**Mus musculus Immunoglobulin heavy variable 1-78 (Ighv1-78)**

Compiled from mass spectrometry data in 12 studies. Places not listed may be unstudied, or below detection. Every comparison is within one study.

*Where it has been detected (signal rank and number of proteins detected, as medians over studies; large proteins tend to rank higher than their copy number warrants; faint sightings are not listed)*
• blood plasma	rank 240 of 700 (6 studies, 160 to 700)
• afferent mesenteric lymph	rank 180 of 330 (1 study)
• efferent mesenteric lymph	rank 190 of 350 (1 study)
• thoracic aorta	rank 2000 of 7900 (1 study)
• bloodstream-form parasites (Trypanosoma brucei brucei with Mus musculus)	rank 2400 of 5300 (1 study)
• colon	rank 3700 of 7500 (1 study)
• spleen	rank 4000 of 8500 (2 studies, 3900 to 4100)

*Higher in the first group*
• 12 days after Trypanosoma brucei brucei infection vs before infection, in control Black mice — blood plasma of C57BL/6 (Black) mice — 3.9× (n=3)

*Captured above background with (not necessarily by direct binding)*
• anti-TPR IP vs control rabbit serum IP — immunoprecipitates from wild-type E16.5 foetal testes of mice — 3.5× (n=3)